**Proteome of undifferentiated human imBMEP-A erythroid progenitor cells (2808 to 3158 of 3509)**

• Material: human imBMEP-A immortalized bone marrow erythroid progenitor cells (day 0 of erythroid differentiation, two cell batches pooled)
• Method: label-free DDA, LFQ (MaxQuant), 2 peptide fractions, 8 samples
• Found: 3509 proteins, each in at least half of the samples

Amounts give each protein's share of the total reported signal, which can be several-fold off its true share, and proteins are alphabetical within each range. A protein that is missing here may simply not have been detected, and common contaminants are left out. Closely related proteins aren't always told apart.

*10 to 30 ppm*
• A0A1W2PRB8 (Cofactor required for Sp1 transcriptional activation subunit 6)
• AAMP
• ABCD3
• ABT1
• AGAP3
• ALDH6A1
• ALG1
• AMPD3
• ANAPC1
• ANAPC4
• APLP2
• ARF6
• ARFGAP3
• ARL3
• ARL6IP4
• ARMC10
• ASAP1
• ASPSCR1
• ATF7IP
• ATG5
• ATP6V0A2
• BCL2L13
• BLOC1S5
• BNIP3
• BPNT2
• BRAP
• BRD8
• BUD13
• C11orf54
• C19orf25
• C1orf198
• C2CD5
• C5orf22
• CAPN6
• CARNMT1
• CCNH
• CCNT1
• CD63
• CD81
• CDC16
• CDC26
• CDCA5
• CDCA8
• CDK5RAP1
• CDKN2A
• CDKN2AIP
• CENPH
• CENPV
• CERT1
• CHMP3
• COMT
• COPS8
• COQ7
• COX7A2L
• CSNK1D/CSNK1E
• CSTF2
• CUL5
• CWC25
• DAXX
• DCTD
• DCTN4
• DDRGK1
• DDX50
• DGLUCY
• DIS3
• DNAJB4
• DNAJC13
• DNMT1
• DTX3L
• DYNC1LI2
• EEF1AKMT4/EEF1AKMT4-ECE2
• EEFSEC
• EHBP1L1
• EIF4E2
• ELP4
• EPS15
• ERAL1
• ERI3
• ESS2
• EXOC1
• EXOC2
• EXOC6
• EXOC7
• EZH2
• FAM118B
• FAM83F
• FAR1
• FASTKD2
• FBXW9
• FCHO2
• FDXR
• FHL2
• FHOD1
• FMR1
• FN3KRP
• FNTB
• FOCAD
• GAK
• GALNT6
• GCAT
• GDI1
• GFM2
• GINS1
• GLYR1
• GNB4
• GNE
• GNS
• GOLGA2
• GRB10
• GRB2
• GTF2E1
• GTF3C4
• GTF3C5
• GYPA
• HAUS5
• HAUS6
• HLTF
• HM13
• HS2ST1
• HTATIP2
• IAH1
• IFRD1
• IMPACT
• INTS14
• INTS3
• ISG15
• ISOC2
• ITGA4
• JMJD6
• KATNA1
• KDM3A
• KIF2C
• KLHL18
• KNSTRN
• KTI12
• L3HYPDH
• LAMTOR2
• LCMT1
• LNPK
• LRSAM1
• LZIC
• MAGED2
• MAN2A1
• MAPDA
• MARK3
• MARS2
• MCCC1
• METTL13
• METTL17
• MFF
• MIA3
• MICOS13
• MIPEP
• MKI67
• MKLN1
• MKRN1
• MLST8
• MRPL10
• MRPL16
• MRPL57
• MRPS16
• MTOR
• MTPAP
• MYEF2
• MYLK
• MYO18A
• MZT2B
• NAA30
• NAA35
• NAGK
• NANP
• NBAS
• NCAPH2
• NCBP2AS2
• NCOA2
• NDRG1
• NDUFA5
• NDUFAF4
• NDUFV2
• NFATC2
• NHERF2
• NKAP/NKAPL
• NOL9
• NRF1
• NSMCE1
• NT5C3A
• NT5DC2
• NUDCD2
• NUDT16
• NUDT2
• NUDT8
• NUDT9
• NVL
• NXT1
• OS9
• OSBPL9
• PATL1
• PDCD2
• PDLIM5
• PEX14
• PFKFB4
• PGLS
• PHLDB1
• PHPT1
• PIK3C3
• PLA2G4A
• PLEK2
• PLIN3
• POLD2
• POLR3F
• POLR3K
• POU2F1/POU2F3
• PRKAR1A
• PRKCI
• PRORP
• PRPF3
• PSTPIP2
• PTBP2
• PTGR2
• PTPMT1
• PTRH1
• RAB11FIP1
• RAB3GAP1
• RAB5B
• RAB9A
• RABGAP1L
• RABGEF1
• RABGGTB
• RBBP6
• RBM24/RBM38
• RBM5
• RCOR3
• REEP6
• RFK
• RHOT2
• RIOK2
• RMI2
• RNF123
• RNF2
• ROCK2
• RPAIN
• RSBN1
• RSBN1L
• RSRC1
• RTF2
• SCAF4
• SCAMP4
• SCFD2
• SEC23A
• SELENOO
• SEPTIN6
• SERPINA3
• SETD3
• SHC1
• SHOC2
• SIN3A
• SLAIN2
• SLC25A12
• SLC25A4
• SLU7
• SMAD2
• SMARCD1
• SMC6
• SMPDL3B
• SNX8
• SNX9
• SP1
• SPCS1
• SRXN1
• STK10
• STT3B
• STX6
• SUGP2
• SUMF1
• SURF1
• SYMPK
• SZRD1
• TAOK3
• TBC1D24
• TBC1D5
• TCEAL4
• TCF3
• TECR
• TFIP11
• TFR2
• TGIF2LX/TGIF2LY
• TIPIN
• TKTL1
• TMBIM1
• TMED5
• TMEM106B
• TMEM177
• TMEM179B
• TMEM43
• TNS3
• TOLLIP
• TOP2A
• TP53BP1
• TPRG1L
• TRAPPC2L
• TRIM24
• TSC22D4
• TTC19
• TUBGCP2
• TUBGCP4
• TXNRD2
• UBE4B
• UBXN4
• UNC119B
• UPF2
• UQCC1
• URB2
• URI1
• USE1
• USP11
• USP19
• USP47
• VIRMA
• VMA21
• VPS13A
• VPS16
• VPS33A
• VPS53
• VTI1B
• WARS2
• WDR6
• WDR62
• WDR81
• WIPI1
• XAB2
• YRDC
• YTHDF1
• ZC3H11A
• ZC3H8
• ZNF592
• ZNF787
• ZW10
• ZWINT

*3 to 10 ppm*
• ASAH1
• COX15
• DCTN6
• ERGIC3
• HSF1
• LANCL3
• RBM33
• SCPEP1
• STRN
• TMX3
• UBR1
• VAMP2
• XRCC4